== CG13498, Uncharacterized protein, isoform G, Drosophila melanogaster ==

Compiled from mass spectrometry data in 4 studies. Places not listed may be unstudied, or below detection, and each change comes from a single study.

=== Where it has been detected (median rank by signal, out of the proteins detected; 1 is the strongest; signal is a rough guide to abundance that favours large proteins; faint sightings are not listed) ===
head — rank 1500 of 5100 (2 studies, 1400 to 1500)

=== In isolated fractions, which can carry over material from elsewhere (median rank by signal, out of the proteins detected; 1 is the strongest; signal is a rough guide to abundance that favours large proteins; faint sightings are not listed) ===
brain, mitochondria — rank 390 of 2000 (1 study)

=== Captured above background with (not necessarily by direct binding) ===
immunoprecipitates from synaptosome preparations of adult Drosophila melanogaster heads | anti-BRP immunoprecipitation vs IgG control | 110x (n=4)